dgcM – Diguanylate cyclase DgcM, Escherichia coli

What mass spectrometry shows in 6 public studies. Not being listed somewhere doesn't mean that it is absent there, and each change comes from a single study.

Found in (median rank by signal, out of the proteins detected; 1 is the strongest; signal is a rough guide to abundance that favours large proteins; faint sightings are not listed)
- cultured cells: rank 1300 of 2400 (4 studies, 870 to 1400)

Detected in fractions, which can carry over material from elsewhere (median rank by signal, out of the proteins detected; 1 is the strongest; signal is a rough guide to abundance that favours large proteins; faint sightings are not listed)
- cultured cells, protein aggregates: rank 270 of 2400 (1 study)

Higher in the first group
- aerobic vs anaerobic growth, wild type [Escherichia coli K-12 MG1655 cells grown in MOPS glucose minimal medium]: 4.2-fold (n=3)

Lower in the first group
- editing-deficient IleRS vs wild-type IleRS, both with clpB deletion and valine added [Escherichia coli K-12 cells]: quantified only in wt Val (n=4)
- editing-deficient IleRS vs wild-type IleRS, both with clpB deletion and norvaline added [Escherichia coli K-12 cells]: quantified only in wt Nva (n=4)
- norvaline added vs no addition, editing-deficient IleRS [Escherichia coli K-12 cells]: quantified only in ed blank (n=4)
- fur ryhB double deletion vs wild type, anaerobic growth [Escherichia coli K-12 MG1655 cells grown in MOPS glucose minimal medium]: 4.4-fold (n=3)

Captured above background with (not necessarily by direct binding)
- DXPS pull-down vs blank control [pull-downs from Escherichia coli MG1655 lysate with His-tag immobilized DXPS]: quantified only in DXPS bait (n=3, technical repeats)